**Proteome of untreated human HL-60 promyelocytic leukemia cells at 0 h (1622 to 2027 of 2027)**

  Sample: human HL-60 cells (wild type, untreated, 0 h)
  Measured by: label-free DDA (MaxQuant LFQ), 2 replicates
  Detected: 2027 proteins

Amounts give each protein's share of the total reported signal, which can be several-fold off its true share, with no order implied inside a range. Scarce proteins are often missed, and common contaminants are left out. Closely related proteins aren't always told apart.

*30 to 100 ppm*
  ACACA
  AGFG1
  AHCYL1/AHCYL2
  AKAP8
  AKAP8L
  ANK1
  AP2B1
  AP3M1
  APOBR
  AQR
  ARHGAP25
  ARMC6
  ATP13A1
  ATP2B4
  ATP5F1D
  ATP6V0A2
  B2M
  BAX
  BCL2L13
  CAPNS1
  CASP3
  CBX5
  CD2AP
  CDK9
  CIAO2B
  CLC
  CLPX
  CLTA
  CLUH
  CMBL
  CNOT1
  COQ9
  CPSF3
  CRTAP
  CRYZ
  CUL4A
  CUTC
  CYB5A
  DCPS
  DCTD
  DDRGK1
  DDX56
  DENR
  DHX30
  DNAJC11
  DNAJC2
  EIF2B2
  EIF2B3
  ELP1
  ERLIN2
  EXOSC4
  EXOSC6
  FAM120A
  FDXR
  FHOD1
  FNBP1
  GCDH
  GFUS
  GLB1
  GM2A
  GPD1L
  GPD2
  GPS1
  GRWD1
  GSTM1/GSTM4/GSTM2
  GYG1
  HEBP2
  HK2
  HMCN2
  IDE
  IDH3B
  IMP4
  IPO11
  IPO8
  IPO9
  ITGB2
  KIF2A
  KRT18
  KYAT3
  LARP7
  LSM14B
  LSM3
  LSP1
  MACF1
  MAD2L1
  MAPKAPK3/MAPKAPK2
  MPST
  MRPL14
  MRPL45
  NAPG
  NDUFB3
  NDUFB9
  NDUFC2
  NELFE
  NIBAN1
  NMD3
  NUCB1
  NUDT4/NUDT4B
  NUFIP2
  NUP37
  OPA1
  PAPSS1
  PAXX
  PCM1
  PDE12
  PDXK
  PHF6
  PIGT
  PKN1
  PMVK
  POGZ
  POLR1C
  POLR1E
  PPIE
  PPIF
  PPP1R12A
  PPP2R2A
  PSMD5
  PTPN11
  PWWP4
  QKI
  RAB21
  RAB44
  RANBP9
  RASSF2
  RBM17
  RCSD1
  REXO2
  RFC1
  RIOX2
  RNF114
  RPRD1B
  RPS6KA1
  SAMHD1
  SARS2
  SEC23A
  SIN3A
  SKAP2
  SLC25A11
  SMAD4
  SMARCA4
  SMC2
  SNW1
  SNX12
  SNX6
  SPTA1
  SPTB
  SQOR
  STK4
  STXBP2
  SUPT6H
  TBC1D5
  THOC5
  THOC6
  TIMM50
  TKFC
  TLE3
  TMSB4X
  TP53RK
  TRAPPC3
  UBAP2
  UBXN4
  UPF3B
  UTP15
  VKORC1L1
  WDHD1
  YME1L1
  ZC3H18
  ZFR
  ZPR1

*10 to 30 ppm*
  AGTR1
  AGTRAP
  AIP
  ANAPC7
  ANKHD1
  AP3D1
  APBB1IP
  APIP
  APLP2
  ARF6
  ARL6IP5
  ARRB1
  ASAH1
  ASF1A
  ATP2C1
  ATP6V0D1
  ATP6V1C1
  BCKDHB
  BRCC3
  BRD3
  C12orf57
  CARS2
  CBFB
  CCDC12
  CDK11A/CDK11B
  CFAP20
  CHCHD2/CHCHD2P9
  CIAO2A
  CISD1
  CKB
  CLIC4
  CLPTM1
  CNK3/IPCEF1/IPCEF1/CNKSR3
  COIL
  CORO1B
  CTSA
  CTSB
  CUL3
  CUL4B
  CUSTOS
  CXXC1
  DBN1
  DDX10
  DDX41
  DDX52
  DHX38
  DNAAF5
  DYNLRB1/DYNLRB2
  ECI1
  EED
  EHD4
  EIF2AK2
  EIF2B5
  ESF1
  EVI2B
  EVL
  EXOSC5
  EXOSC8
  FAF2
  FAM162A
  FAM50A/FAM50B
  FLOT1
  FSCN1
  GALE
  GCHFR
  GDI1
  GINS4
  GIT2
  GJA8
  GLRX
  GMDS
  GNL1
  GNS
  GOLGA2
  GPALPP1
  GPATCH4
  GSDMD
  GTF2B
  HDDC2
  HIBADH
  HIKESHI
  HK1
  HMBS
  HMGCL
  HMOX2
  HNRNPH2
  HPDL
  HSPA14
  ILKAP
  IMPA2
  IRF3
  IST1
  ITGA4
  KDSR
  KEAP1
  KLC1
  LACTB2
  LAMTOR3
  LCP2
  LIMS1
  LNPK
  LPCAT3
  LSM2
  LYPLAL1
  MAP1S
  MAP2K1
  MARCKSL1
  MEPCE
  MPP1
  MRPL41
  MRPL43
  MRPL50
  MRPS18B
  NADK2
  NAGA
  NCF4
  NDUFA9
  NDUFAF2
  NDUFB5
  NDUFB8
  NECAP2
  NFATC2
  NGLY1
  NLN
  NME3
  NUDCD2
  NUP35
  OGFR
  OTUD6B
  PAIP1
  PAK1IP1
  PAXBP1
  PBDC1
  PBXIP1
  PEX19
  PIGU
  PIH1D1
  PIN4
  PIP4K2A
  PITRM1
  PLAUR
  PLOD1
  PLRG1
  PMPCA
  POLDIP2
  POLR1F
  POLR2L
  POLR2M
  PPAN
  PPM1F
  PPP1CC
  PRKCD
  PRPF3
  PSMB10
  PTK2B
  PWP2
  PYCR1
  PYCR2
  QPRT
  RAB32
  RABL2B/RABL2A
  RBM10
  RBM12B
  RBM15
  RDX
  RFC3
  RHEX
  RHOT2
  RIF1
  RNF20
  RPS29
  RUFY1
  SAFB2
  SAMSN1
  SEC61A1
  SEMA4D
  SERPINB6
  SERPINE2
  SLC16A3
  SLC25A13
  SLC25A24
  SLC29A1
  SLC30A7
  SNAP23
  SNAPIN
  SNTB1
  SPAG5
  SPCS1
  SPTLC1
  SRA1
  STIM1
  SUGP2
  SUN2
  SYK
  TBRG4
  TERF2
  TES
  TGFB1
  THOC7
  TIMM8B
  TK1
  TMEM214
  TOE1
  TP53BP1
  TRIM11
  TST
  TUBGCP3
  UBE2O
  UBE2T
  UBLCP1
  USP15
  WDR33
  XAB2
  YRDC
  YTHDF2
  YY1
  ZCCHC8
  ZNF326
  ZNF598

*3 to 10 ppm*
  ANXA2/ANXA2P2
  CCDC9
  COPG2
  CTSZ
  ELP3
  EMC2
  ERCC2
  MTX2
  MYCBP2
  NSD2
  NUP160
  NUSAP1
  POP1
  SPG21
  SRSF4
  TIPRL
  VPS26B